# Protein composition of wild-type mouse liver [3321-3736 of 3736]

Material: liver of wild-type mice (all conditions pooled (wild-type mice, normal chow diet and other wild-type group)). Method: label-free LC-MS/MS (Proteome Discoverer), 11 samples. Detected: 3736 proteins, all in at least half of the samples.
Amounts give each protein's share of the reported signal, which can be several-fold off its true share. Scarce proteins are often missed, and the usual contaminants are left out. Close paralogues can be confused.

| symbol | description | amount (ppm) |
| --- | --- | --- |
| Rbks | Ribokinase | 1.2 |
| Dhx36 | ATP-dependent DNA/RNA helicase DHX36 | 1.2 |
| Gyg | Glycogenin | 1.2 |
| Sult5a1 | Sulfotransferase | 1.2 |
| Plekha7 | Pleckstrin homology domain-containing family A member 7 | 1.2 |
| Ndc1 | Nucleoporin NDC1 | 1.2 |
| Trmu | Mitochondrial tRNA-specific 2-thiouridylase 1 | 1.2 |
| Ccz1 | Vacuolar fusion protein CCZ1 homolog | 1.2 |
| Neo1 | Neogenin | 1.2 |
| Wdfy3 | WD repeat and FYVE domain-containing protein 3 | 1.2 |
| Snta1 | Alpha-1-syntrophin | 1.1 |
| Zng1 | Zinc-regulated GTPase metalloprotein activator 1 | 1.1 |
| Nanp | N-acylneuraminate-9-phosphatase | 1.1 |
| Zc3h14 | Zinc finger CCCH domain-containing protein 14 | 1.1 |
| Rbbp7 | WD_REPEATS_REGION domain-containing protein | 1.1 |
| Sdc1 | Syndecan | 1.1 |
| Chmp2b | Charged multivesicular body protein 2b | 1.1 |
| Tspan9 | Tetraspanin | 1.1 |
| Aamp | Angio-associated migratory protein | 1.1 |
| Nfia | Nuclear factor 1 | 1.1 |
| Hnf4a | Hepatocyte nuclear factor 4-alpha | 1.1 |
| Nat10 | RNA cytidine acetyltransferase | 1.1 |
| Apoc4 | Apolipoprotein C-IV | 1.1 |
| Pspc1 | Paraspeckle component 1 | 1.1 |
| Enoph1 | Enolase-phosphatase E1 | 1.1 |
| Sult1c2 | Sulfotransferase 1C2 | 1.1 |
| Chid1 | Chitinase domain-containing protein 1 | 1.1 |
| Stag2 | Cohesin subunit SA-2 | 1.1 |
| Commd1 | COMM domain-containing protein | 1.1 |
| Nup54 | Nuclear pore complex protein Nup54 | 1.1 |
| Qsox1 | Sulfhydryl oxidase 1 | 1.1 |
| Prpf38b | Pre-mRNA-splicing factor 38B | 1.1 |
| Itsn2 | Intersectin-2 | 1.1 |
| Mrto4 | Ribosome assembly factor mrt4 | 1.1 |
| Gm21992 | Predicted gene 21992 | 1.1 |
| Tbcd | Tubulin-specific chaperone D | 1.1 |
| Paip1 | Polyadenylate-binding protein-interacting protein 1 | 1 |
| Mff | Mitochondrial fission factor | 1 |
| Rptor | 4932417H02Rik protein | 1 |
| Plod3 | Multifunctional procollagen lysine hydroxylase and glycosyltransferase LH3 | 1 |
| Mms19 | MMS19 nucleotide excision repair protein homolog | 1 |
| Hikeshi | Protein Hikeshi | 1 |
| Ints1 | Integrator complex subunit 1 | 1 |
| Pgap1 | GPI inositol-deacylase | 1 |
| Plrg1 | Pleiotropic regulator 1 | 1 |
| IntS13 | Integrator complex subunit 13 | 1 |
| Prmt5 | Protein arginine N-methyltransferase 5 | 1 |
| Bckdk | Protein-serine/threonine kinase | 1 |
| Atxn10 | Ataxin-10 | 1 |
| Necap2 | Adaptin ear-binding coat-associated protein 2 | 1 |
| Nelfb | Negative elongation factor B | 1 |
| Ythdc2 | 3'-5' RNA helicase YTHDC2 | 1 |
| C1s1 | Complement component 1, s subcomponent | 0.99 |
| Tubb3 | Tubulin beta-3 chain | 0.99 |
| Rrp12 | RRP12-like protein | 0.99 |
| Emd | Emerin | 0.99 |
| Tiprl | TIP41-like protein | 0.98 |
| Gadd45gip1 | Large ribosomal subunit protein mL64 | 0.98 |
| Snapin | SNARE-associated protein Snapin | 0.98 |
| Galnt2 | Polypeptide N-acetylgalactosaminyltransferase | 0.98 |
| Cd44 | Link domain-containing protein | 0.97 |
| Cmtr1 | Cap-specific mRNA (nucleoside-2'-O-)-methyltransferase 1 | 0.97 |
| Q9U410 | Monoclonal anti-idiotypic Schistosoma japonicum antibody NP30 immunoglobulin light chain variable region | 0.97 |
| Acmsd | 2-amino-3-carboxymuconate-6-semialdehyde decarboxylase | 0.97 |
| Tapbpl | Tapasin-related protein | 0.97 |
| Anks3 | Ankyrin repeat and SAM domain-containing protein 3 | 0.96 |
| Gcc1 | GRIP and coiled-coil domain-containing protein 1 | 0.96 |
| S100A1 | Protein S100 | 0.96 |
| Cyp7a1 | Cholesterol 7-alpha-monooxygenase | 0.95 |
| Frrs1 | Ferric-chelate reductase 1 | 0.95 |
| Slc39a11 | Zinc transporter ZIP11 | 0.95 |
| Exosc2 | Exosome complex component RRP4 | 0.95 |
| Selenos | Selenoprotein S | 0.94 |
| Oxct1 | Uncharacterized protein | 0.94 |
| Tprkb | EKC/KEOPS complex subunit Tprkb | 0.94 |
| Pten | Mitochondrial PTENalpha | 0.94 |
| Ubr5 | E3 ubiquitin-protein ligase UBR5 | 0.94 |
| Itch | E3 ubiquitin-protein ligase Itchy | 0.93 |
| Fam83h | Protein FAM83H | 0.92 |
| Htatsf1 | 17S U2 SnRNP complex component HTATSF1 | 0.92 |
| Cnot9 | CCR4-NOT transcription complex subunit 9 | 0.92 |
| Slc25a16 | Graves disease carrier protein homolog | 0.92 |
| Cnot11 | CCR4-NOT transcription complex subunit 11 | 0.92 |
| Pbdc1 | Protein PBDC1 | 0.91 |
| Mrpl32 | Large ribosomal subunit protein bL32m | 0.91 |
| Osbpl11 | Oxysterol-binding protein-related protein 11 | 0.9 |
| Itga3 | Integrin alpha-3 | 0.9 |
| Sh3glb2 | Stimulator of prostatic adenocarcinoma-specific T-cells-1 | 0.9 |
| Sf3b5 | Splicing factor 3B subunit 5 | 0.89 |
| Ikbkb | Inhibitor of nuclear factor kappa-B kinase subunit beta | 0.89 |
| Ncbp2 | Nuclear cap-binding protein subunit 2 | 0.89 |
| Fam98a | Protein FAM98A | 0.89 |
| Optn | Optineurin | 0.88 |
| Rpusd3 | Mitochondrial mRNA pseudouridine synthase Rpusd3 | 0.88 |
| Uqcc3 | Ubiquinol-cytochrome-c reductase complex assembly factor 3 | 0.88 |
| Csl | Citrate synthase | 0.88 |
| G0YP42 | Anti-human Langerin 2G3 lambda chain | 0.88 |
| Ube3c | Ubiquitin-protein ligase E3C | 0.87 |
| Ptk2 | Focal ashension kinase 1 | 0.87 |
| Prmt1 | Methyltransf_25 domain-containing protein | 0.87 |
| Lifr | Uncharacterized protein | 0.86 |
| Gdpgp1 | GDP-D-glucose phosphorylase 1 | 0.86 |
| Fat1 | Fat 1 cadherin | 0.86 |
| Ctnnbl1 | Beta-catenin-like protein 1 | 0.85 |
| Naa16 | N-alpha-acetyltransferase 16, NatA auxiliary subunit | 0.85 |
| Ubr3 | E3 ubiquitin-protein ligase UBR3 | 0.85 |
| Thoc3 | THO complex subunit 3 | 0.85 |
| Rictor | Rapamycin-insensitive companion of mTOR | 0.85 |
| Tm9sf3 | Transmembrane 9 superfamily member 3 | 0.85 |
| Exosc4 | Exosome complex component RRP41 | 0.84 |
| Usp40 | Ubiquitin carboxyl-terminal hydrolase 40 | 0.84 |
| Baiap2l1 | BAR/IMD domain-containing adapter protein 2-like 1 | 0.84 |
| Trappc12 | Trafficking protein particle complex subunit 12 | 0.84 |
| Tmem120a | Transmembrane protein 120A | 0.84 |
| Tmem245 | Transmembrane protein 245 | 0.83 |
| Cda | Cytidine deaminase | 0.83 |
| Ddx18 | ATP-dependent RNA helicase DDX18 | 0.82 |
| Armt1 | Damage-control phosphatase ARMT1 | 0.82 |
| Dnajc1 | DnaJ homolog subfamily C member 1 | 0.82 |
| Crnkl1 | Crooked neck-like protein 1 | 0.82 |
| Alkbh5 | RNA demethylase ALKBH5 | 0.82 |
| Pik3c2a | Phosphatidylinositol 4-phosphate 3-kinase C2 domain-containing subunit alpha | 0.82 |
| Pank1 | Pantothenate kinase 1 | 0.82 |
| Bag1 | BAG family molecular chaperone regulator 1 | 0.82 |
| Pex10 | Peroxisome biogenesis factor 10 | 0.81 |
| Cherp | Calcium homeostasis endoplasmic reticulum protein | 0.81 |
| Letmd1 | LETM1 domain-containing protein 1 | 0.81 |
| Dmxl2 | DmX-like protein 2 | 0.81 |
| Siae | Sialate O-acetylesterase | 0.8 |
| Vta1 | Vacuolar protein sorting-associated protein VTA1 homolog | 0.79 |
| Fgl1 | Fibrinogen-like protein 1 | 0.79 |
| Nipsnap2 | NIPSNAP domain-containing protein | 0.79 |
| Bzw2 | eIF5-mimic protein 1 | 0.79 |
| Slc16a7 | Monocarboxylate transporter 2 | 0.79 |
| Map7 | Ensconsin | 0.79 |
| Rpp25l | Ribonuclease P protein subunit p25-like protein | 0.78 |
| Clec3b | C-type lectin domain family 3, member b | 0.78 |
| Exoc7 | Exocyst complex component 7 | 0.78 |
| Thoc1 | THO complex subunit 1 | 0.76 |
| Myl9 | Myosin regulatory light polypeptide 9 | 0.76 |
| Bhmt2 | S-methylmethionine--homocysteine S-methyltransferase BHMT2 | 0.76 |
| Naa35 | N-alpha-acetyltransferase 35, NatC auxiliary subunit | 0.76 |
| Ambp | Protein AMBP | 0.75 |
| Dcn | Decorin | 0.75 |
| Tbc1d17 | Rab-GAP TBC domain-containing protein | 0.75 |
| Tk2 | Thymidine kinase 2, mitochondrial | 0.75 |
| Arsa | Arylsulfatase A | 0.75 |
| Abcc9 | ATP-binding cassette sub-family C member 9 | 0.74 |
| Ogfr | Opioid growth factor receptor | 0.74 |
| Sumo1 | Small ubiquitin-related modifier 1 | 0.74 |
| Cdk11b | Cdc2l1 protein | 0.74 |
| Atg9a | Autophagy-related protein 9 | 0.73 |
| Nbeal2 | Nbeal2 protein | 0.73 |
| Diaph2 | MDia3 isoform | 0.73 |
| P4ha1 | Prolyl 4-hydroxylase subunit alpha-1 | 0.72 |
| Usp8 | Ubiquitin carboxyl-terminal hydrolase 8 | 0.72 |
| Ptprc | Receptor-type tyrosine-protein phosphatase C | 0.72 |
| Slc35b2 | Adenosine 3'-phospho 5'-phosphosulfate transporter 1 | 0.72 |
| Rnmt | mRNA cap guanine-N(7) methyltransferase | 0.71 |
| Mpo | Myeloperoxidase | 0.71 |
| Agmo | Alkylglycerol monooxygenase | 0.71 |
| Vasp | Vasodilator-stimulated phosphoprotein | 0.7 |
| Rragc | Ras-related GTP-binding protein C | 0.7 |
| Myef2 | Myelin expression factor 2 | 0.7 |
| Pfdn5 | Prefoldin subunit 5 | 0.7 |
| Dapk1 | Death-associated protein kinase 1 | 0.7 |
| Flnc | Filamin-C | 0.69 |
| Ubr2 | E3 ubiquitin-protein ligase | 0.69 |
| Stag1 | Cohesin subunit SA-1 | 0.69 |
| Fads6 | Fatty acid desaturase 6 | 0.69 |
| Psmf1 | Proteasome (Prosome, macropain) inhibitor subunit 1 | 0.69 |
| Hdac6 | Protein deacetylase HDAC6 | 0.68 |
| Mpdz | Multiple PDZ domain protein | 0.68 |
| Cog1 | Uncharacterized protein | 0.67 |
| Mad1l1 | Mitotic spindle assembly checkpoint protein MAD1 | 0.66 |
| Wfs1 | Wolframin | 0.66 |
| Dnajb1 | J domain-containing protein | 0.66 |
| Saysd1 | SAYSvFN domain-containing protein 1 | 0.66 |
| Il6st | Interleukin-6 receptor subunit beta | 0.66 |
| Sdr42e1 | Short-chain dehydrogenase/reductase family 42E member 1 | 0.65 |
| Prp4k | Serine/threonine-protein kinase PRP4 homolog | 0.65 |
| Podxl | Uncharacterized protein | 0.65 |
| Pik3c3 | Phosphatidylinositol 3-kinase catalytic subunit type 3 | 0.65 |
| Plxnb1 | Plexin-B1 | 0.65 |
| Xpo5 | Exportin 5 | 0.65 |
| Sdf4 | 45 kDa calcium-binding protein | 0.65 |
| Ppfibp1 | Liprin-beta-1 | 0.64 |
| Parvb | Beta-parvin | 0.64 |
| Dip2c | Disco-interacting protein 2 homolog C | 0.64 |
| Abcd4 | Lysosomal cobalamin transporter ABCD4 | 0.63 |
| Rad50 | DNA repair protein RAD50 | 0.63 |
| Snrpc | U1 small nuclear ribonucleoprotein C | 0.63 |
| Cdkn2aip | CDKN2A-interacting protein | 0.63 |
| Xab2 | Uncharacterized protein | 0.63 |
| Srsf9 | Serine/arginine-rich splicing factor 9 | 0.63 |
| Creb1 | Cyclic AMP-responsive element-binding protein 1 | 0.63 |
| Nipbl | Nipped-B-like protein | 0.62 |
| Ppp3ca | Protein phosphatase 3 catalytic subunit alpha | 0.62 |
| Crygn | Gamma-crystallin N | 0.62 |
| Acot9 | Acyl-coenzyme A thioesterase 9, mitochondrial | 0.62 |
| Cyb5r1 | NADH-cytochrome b5 reductase 1 | 0.62 |
| Pnpla7 | Patatin-like phospholipase domain-containing protein 7 | 0.61 |
| Nup43 | Nucleoporin Nup43 | 0.61 |
| H2-Ab1 | MHC class II antigen A beta | 0.61 |
| Cirbp | Cold-inducible RNA-binding protein | 0.61 |
| Gid8 | Glucose-induced degradation protein 8 homolog | 0.61 |
| Vps37c | Vacuolar protein sorting-associated protein 37C | 0.61 |
| Abcb1a | ATP-dependent translocase ABCB1 | 0.61 |
| Stxbp1 | Syntaxin-binding protein 1 | 0.6 |
| Ppfia1 | Ppfia1 protein | 0.6 |
| Ube2o | (E3-independent) E2 ubiquitin-conjugating enzyme UBE2O | 0.6 |
| Ehd2 | EH domain-containing protein 2 | 0.59 |
| Cog3 | Conserved oligomeric Golgi complex subunit 3 | 0.59 |
| Hip1 | Huntingtin-interacting protein 1 | 0.59 |
| Ankrd17 | Ankyrin repeat domain-containing protein 17 | 0.58 |
| Igkv4-70 | Immunglobulin light chain variable region | 0.58 |
| Rpia | Ribose-5-phosphate isomerase | 0.58 |
| Leo1 | RNA polymerase-associated protein LEO1 | 0.58 |
| Rhbdd1 | Rhomboid-related protein 4 | 0.58 |
| Tram1 | Translocating chain-associated membrane protein 1 | 0.58 |
| Cpd | Carboxypeptidase D | 0.58 |
| Kti12 | Protein KTI12 homolog | 0.57 |
| Nup153 | Nucleoporin 153 | 0.57 |
| Cwc15 | Spliceosome-associated protein CWC15 homolog | 0.57 |
| Tyk2 | Tyrosine-protein kinase | 0.57 |
| Apoc1 | Apolipoprotein C-I | 0.57 |
| Uros | Uncharacterized protein | 0.57 |
| Ablim1 | Actin-binding LIM protein 1 | 0.57 |
| Samd9l | Sterile alpha motif domain-containing protein 9-like | 0.57 |
| Tmem160 | Transmembrane protein 160 | 0.57 |
| Nfyc | Nfyc protein | 0.56 |
| Bloc1s5 | Biogenesis of lysosome-related organelles complex 1 subunit 5 | 0.56 |
| Edem3 | ER degradation-enhancing alpha-mannosidase-like protein 3 | 0.56 |
| Papss1 | Uncharacterized protein | 0.56 |
| Cwc22 | Pre-mRNA-splicing factor CWC22 homolog | 0.55 |
| Pdcd11 | Protein RRP5 homolog | 0.55 |
| Zfr | Zinc finger RNA binding protein | 0.55 |
| Rab33b | Uncharacterized protein | 0.55 |
| Ciapin1 | Anamorsin | 0.55 |
| Commd5 | COMM domain-containing protein 5 | 0.55 |
| Gm6498 | Gp_dh_N domain-containing protein | 0.54 |
| Smarca4 | SWI/SNF-related matrix-associated actin-dependent regulator of chromatin subfamily A member 4 | 0.54 |
| Fam107b | Protein FAM107B | 0.54 |
| Stk38 | Protein kinase domain-containing protein | 0.54 |
| Cdk5 | Cyclin-dependent kinase 5 | 0.54 |
| Lrp5 | MKIAA4142 protein | 0.53 |
| Ighv1-76 | Immunoglobulin heavy variable 1-76 | 0.53 |
| Ssrp1 | FACT complex subunit SSRP1 | 0.53 |
| Exog | Nuclease EXOG, mitochondrial | 0.53 |
| Mrps24 | Small ribosomal subunit protein uS3m | 0.52 |
| Copz2 | Coatomer subunit zeta-2 | 0.52 |
| Rbm26 | RNA-binding protein 26 | 0.52 |
| Tigar | 9630033F20Rik protein | 0.52 |
| Ppp3r1 | Calcineurin subunit B type 1 | 0.52 |
| Aoc3 | Amine oxidase [copper-containing] 3 | 0.51 |
| Itga2b | Integrin alpha 2b | 0.51 |
| Tmem177 | Transmembrane protein 177 | 0.51 |
| Trmt5 | tRNA (guanine(37)-N(1))-methyltransferase | 0.51 |
| Unc45a | Protein unc-45 homolog A | 0.51 |
| Abhd5 | 1-acylglycerol-3-phosphate O-acyltransferase ABHD5 | 0.51 |
| Dnajc30 | Dnajc30 protein | 0.51 |
| Pgpep1 | Pyroglutamyl-peptidase 1 | 0.5 |
| Larp1b | La ribonucleoprotein domain family, member 1B | 0.5 |
| Hdgfl2 | Hepatoma-derived growth factor-related protein 2 | 0.5 |
| Col1a2 | Fibrillar collagen NC1 domain-containing protein | 0.5 |
| Cpsf3 | Uncharacterized protein | 0.5 |
| Fcho2 | F-BAR domain only protein 2 | 0.5 |
| Pigk | GPI-anchor transamidase | 0.5 |
| Akap8 | A kinase (PRKA) anchor protein 8 | 0.5 |
| Pxmp4 | Peroxisomal membrane protein 4 | 0.5 |
| Tmem38b | Trimeric intracellular cation channel type B | 0.5 |
| Stx16 | Syntaxin-16 | 0.49 |
| Yif1b | Protein YIF1B | 0.49 |
| Srbd1 | S1 RNA-binding domain-containing protein 1 | 0.49 |
| Fam241b | Protein FAM241B | 0.49 |
| Q9JL74 | Anti-myosin immunoglobulin light chain variable region | 0.49 |
| Krt7 | Keratin, type II cytoskeletal 7 | 0.49 |
| Cog2 | Uncharacterized protein | 0.49 |
| Serpina6 | Corticosteroid-binding globulin | 0.49 |
| Atp7b | Copper-transporting ATPase 2 | 0.49 |
| Paxbp1 | PAX3- and PAX7-binding protein 1 | 0.48 |
| Pecam1 | Uncharacterized protein | 0.48 |
| Magi1 | Membrane-associated guanylate kinase, WW and PDZ domain-containing protein 1 | 0.47 |
| Zfp638 | Zinc finger protein 638 | 0.47 |
| Sltm | SAFB-like transcription modulator | 0.47 |
| Mgmt | Methylated-DNA--protein-cysteine methyltransferase | 0.47 |
| Unc119b | Protein unc-119 homolog B | 0.47 |
| Itgb2 | Integrin beta | 0.46 |
| Tubg1 | Tubulin gamma-1 chain | 0.46 |
| Golph3 | Golgi phosphoprotein 3 | 0.46 |
| Nup85 | Nuclear pore complex protein Nup85 | 0.46 |
| Mtss1 | Protein MTSS 1 | 0.46 |
| Commd4 | COMM domain-containing protein 4 | 0.45 |
| Rnf123 | E3 ubiquitin-protein ligase RNF123 | 0.45 |
| Gmfg | Glia maturation factor gamma | 0.45 |
| Ptprk | Receptor-type tyrosine-protein phosphatase kappa | 0.45 |
| Rhob | Rho-related GTP-binding protein RhoB | 0.45 |
| Gm45837 | Phosphodiesterase | 0.45 |
| mKIAA0577 | MKIAA0577 protein | 0.45 |
| Ube2z | Ubiquitin-conjugating enzyme E2 Z | 0.45 |
| Metap1d | Methionine aminopeptidase 1D, mitochondrial | 0.44 |
| Pelp1 | Proline, glutamic acid and leucine rich protein 1 | 0.44 |
| Hars2 | Probable histidine--tRNA ligase, mitochondrial | 0.44 |
| Dip2b | DIP2 disco-interacting protein 2 homolog B (Drosophila) | 0.44 |
| Ppp4r1 | Serine/threonine-protein phosphatase 4 regulatory subunit 1 | 0.42 |
| Pfdn4 | Prefoldin subunit 4 | 0.42 |
| Rgl3 | Ral guanine nucleotide dissociation stimulator-like 3 | 0.42 |
| Nup35 | Nucleoporin NUP35 | 0.41 |
| Oga | Protein O-GlcNAcase | 0.41 |
| Mroh1 | Maestro heat-like repeat-containing protein family member 1 | 0.41 |
| Ctso | Cathepsin O | 0.41 |
| Dpy30 | Protein dpy-30 homolog | 0.41 |
| N6amt1 | Methyltransferase N6AMT1 | 0.41 |
| Hcls1 | Hematopoietic lineage cell-specific protein | 0.4 |
| Rabgap1l | Rab GTPase-activating protein 1-like | 0.4 |
| Q3UE11 | Fe2OG dioxygenase domain-containing protein | 0.39 |
| Wdr36 | WD repeat domain 36 | 0.39 |
| Nop2 | Probable 28S rRNA (cytosine-C(5))-methyltransferase | 0.39 |
| Heatr5b | HEAT repeat-containing protein 5B | 0.39 |
| Rps6ka1 | Ribosomal protein S6 kinase | 0.38 |
| Stk4 | Serine/threonine-protein kinase 4 | 0.37 |
| Rtca | Uncharacterized protein | 0.37 |
| Cacna2d1 | Voltage-dependent calcium channel subunit alpha-2/delta-1 | 0.37 |
| Pdzd8 | PDZ domain-containing protein 8 | 0.37 |
| Pard3 | Partitioning defective 3 homolog | 0.37 |
| Oard1 | Macro domain-containing protein | 0.37 |
| Rfk | Riboflavin kinase | 0.36 |
| Ttc32 | Tetratricopeptide repeat protein 32 | 0.36 |
| Ube2j1 | UBIQUITIN_CONJUGAT_2 domain-containing protein | 0.36 |
| Nup50 | Nuclear pore complex protein Nup50 | 0.35 |
| Tbc1d8b | Tbc1d8b protein | 0.35 |
| Psmg1 | Proteasome assembly chaperone 1 | 0.35 |
| Dhrsx | Polyprenol dehydrogenase | 0.35 |
| Polrmt | DNA-directed RNA polymerase | 0.35 |
| Ubr1 | E3 ubiquitin-protein ligase UBR1 | 0.34 |
| Ncoa5 | Uncharacterized protein | 0.34 |
| Abcg8 | ATP-binding cassette sub-family G member 8 | 0.34 |
| Ube2g1 | Ubiquitin-conjugating enzyme E2 G1 | 0.34 |
| Emilin1 | EMILIN-1 | 0.34 |
| Pkp1 | Plakophilin-1 | 0.33 |
| Itgb5 | Integrin beta | 0.33 |
| Rbm17 | Splicing factor 45 | 0.33 |
| Dock9 | Dedicator of cytokinesis protein 9 | 0.33 |
| Slc25a4 | Uncharacterized protein | 0.33 |
| Nid2 | Uncharacterized protein | 0.33 |
| Cetn2 | Centrin-2 | 0.32 |
| Ppp2r5e | Serine/threonine-protein phosphatase 2A 56 kDa regulatory subunit epsilon isoform | 0.32 |
| Mdn1 | Midasin | 0.32 |
| Klkb1 | Plasma kallikrein | 0.32 |
| Fitm2 | Acyl-coenzyme A diphosphatase FITM2 | 0.32 |
| Magi3 | Membrane-associated guanylate kinase, WW and PDZ domain-containing protein 3 | 0.31 |
| Tbc1d5 | TBC1 domain family member 5 | 0.31 |
| Rcn3 | Reticulocalbin-3 | 0.31 |
| Herc1 | HECT and RLD domain-containing E3 ubiquitin protein ligase family member 1 | 0.31 |
| Rwdd4 | RWD domain-containing protein 4 | 0.31 |
| Btaf1 | TBP-associated factor 170 | 0.3 |
| Ints3 | Integrator complex subunit 3 | 0.3 |
| Hectd4 | HECT domain E3 ubiquitin protein ligase 4 | 0.3 |
| Slc9a8 | Sodium/hydrogen exchanger 8 | 0.3 |
| Sin3a | Paired amphipathic helix protein Sin3a | 0.3 |
| Smndc1 | Survival of motor neuron-related-splicing factor 30 | 0.29 |
| Wgn-scFv | Single-chain variable | 0.29 |
| Ccdc90b | Coiled-coil domain-containing protein 90B, mitochondrial | 0.29 |
| Fscn1 | Fascin | 0.29 |
| Szrd1 | SUZ domain-containing protein 1 | 0.29 |
| Gpaa1 | Glycosylphosphatidylinositol anchor attachment 1 protein | 0.29 |
| Brap | BRCA1-associated protein | 0.29 |
| Mob4 | MOB-like protein phocein | 0.29 |
| Actn2 | Alpha-actinin-2 | 0.28 |
| Nr3c1 | Glucocorticoid receptor | 0.27 |
| Pde4dip | Myomegalin | 0.27 |
| Dis3l | DIS3-like exonuclease 1 | 0.27 |
| Cnpy4 | Protein canopy homolog 4 | 0.27 |
| Jpt2 | Uncharacterized protein | 0.27 |
| Nup188 | Nucleoporin NUP188 | 0.27 |
| Nup107 | Nuclear pore complex protein Nup107 | 0.26 |
| Gpat4 | Glycerol-3-phosphate acyltransferase 4 | 0.26 |
| Lamb2 | Laminin subunit beta-2 | 0.26 |
| Wnk1 | Serine/threonine-protein kinase WNK1 | 0.25 |
| Ntmt1 | N-terminal Xaa-Pro-Lys N-methyltransferase 1 | 0.25 |
| Pdp2 | [Pyruvate dehydrogenase [acetyl-transferring]]-phosphatase 2, mitochondrial | 0.24 |
| Dock4 | Dedicator of cytokinesis protein 4 | 0.23 |
| Rasip1 | Ras interacting protein 1 | 0.23 |
| Plekha6 | Pleckstrin homology domain-containing family A member 6 | 0.22 |
| Bltp3b | Bridge-like lipid transfer protein family member 3B | 0.22 |
| Msr1 | Macscav_rec domain-containing protein | 0.22 |
| Stx6 | t-SNARE coiled-coil homology domain-containing protein | 0.22 |
| Bcr | Breakpoint cluster region protein | 0.22 |
| Spata5 | ATPase family protein 2 homolog | 0.22 |
| Slc7a6os | Probable RNA polymerase II nuclear localization protein SLC7A6OS | 0.21 |
| Stk16 | Serine/threonine-protein kinase 16 | 0.21 |
| mKIAA0224 | MKIAA0224 protein | 0.2 |
| Psmg3 | Proteasome assembly chaperone 3 | 0.19 |
| Atrx | Transcriptional regulator ATRX | 0.19 |
| Itga9 | Integrin alpha 9 protein | 0.19 |
| Pigo | GPI ethanolamine phosphate transferase 3, catalytic subunit | 0.18 |
| Nrp1 | Uncharacterized protein | 0.18 |
| Dennd4a | DENN/MADD domain-containing 4A | 0.17 |
| Dst | Dystonin | 0.17 |
| Plekha5 | Pleckstrin homology domain-containing, family A member 5 | 0.17 |
| Dicer1 | Endoribonuclease Dicer | 0.17 |
| Ttc9c | Tetratricopeptide repeat protein 9C | 0.17 |
| Rbbp6 | E3 ubiquitin-protein ligase RBBP6 | 0.16 |
| Polr1a | DNA-directed RNA polymerase subunit | 0.16 |
| Atpaf2 | ATP synthase mitochondrial F1 complex assembly factor 2 | 0.16 |
| Pdgfrb | Platelet-derived growth factor receptor beta | 0.16 |
| Ltn1 | E3 ubiquitin-protein ligase listerin | 0.16 |
| Pnpla6 | Patatin-like phospholipase domain-containing protein 6 | 0.14 |
| Rasa1 | RAS p21 protein activator 1 | 0.14 |
| Mertk | Tyrosine-protein kinase Mer | 0.14 |
| Tmf1 | TATA element modulatory factor | 0.13 |
| Rbm15 | RNA-binding protein 15 | 0.12 |
| Dock5 | Dedicator of cytokinesis protein 5 | 0.11 |
| Atp8a1 | Phospholipid-transporting ATPase | 0.11 |
| Dock6 | Dedicator of cytokinesis protein 6 | 0.09 |
| Tns3 | Tensin-3 | 0.085 |